acta1b (Actin), Danio rerio

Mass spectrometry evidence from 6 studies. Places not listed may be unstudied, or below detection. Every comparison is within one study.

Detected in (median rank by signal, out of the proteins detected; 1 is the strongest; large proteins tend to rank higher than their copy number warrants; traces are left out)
• atrium | #2 of 5300 (1 study)
• ventricle | #3 of 5000 (1 study)
• larval trunk | #28 of 6800 (1 study)
• heart atrium | #220 of 830 (1 study)
• embryo | #530 of 1500 (1 study)

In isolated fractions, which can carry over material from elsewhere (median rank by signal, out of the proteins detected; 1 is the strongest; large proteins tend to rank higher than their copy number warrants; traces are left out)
• skeletal muscle, mitochondria | #3 of 1100 (1 study)
• brain, myelin | #140 of 480 (1 study)